## Metabolites in embryonic day 10.5 mouse fetal brain from Akita diabetic versus wild-type dams

Fetal brains were collected at embryonic day 10.5 from pregnant Akita mice, which carry a misfolding Ins2 insulin mutation and become hyperglycemic, and from wild-type dams. Before collection, each dam was fasted overnight and infused with 13C-labelled glucose for three hours. Extracts were profiled by HILIC LC-MS in negative ion mode. Groups are defined by the mother's genotype and glycemic state, not by the fetus's own genotype.

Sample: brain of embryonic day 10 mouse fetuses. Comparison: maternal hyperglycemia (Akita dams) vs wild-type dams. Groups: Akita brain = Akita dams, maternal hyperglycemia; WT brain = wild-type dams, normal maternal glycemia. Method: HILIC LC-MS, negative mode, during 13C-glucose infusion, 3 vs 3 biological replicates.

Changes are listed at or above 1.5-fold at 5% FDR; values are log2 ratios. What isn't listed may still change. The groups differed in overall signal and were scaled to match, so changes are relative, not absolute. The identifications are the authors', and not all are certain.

Of 85 compounds compared, 2 were higher and none lower in “Akita brain” than in “WT brain”.

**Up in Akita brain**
Compound,Log2 fold change,Consistent replicates
Glucose,+3.1,3/3
Sorbitol,+1.9,3/3

Glucose rises about eightfold in brains from diabetic dams, and sorbitol rises about 3.6-fold. Sorbitol is made from glucose by aldose reductase in the polyol pathway, which is driven by excess glucose, so its rise tracks the higher fetal glucose load.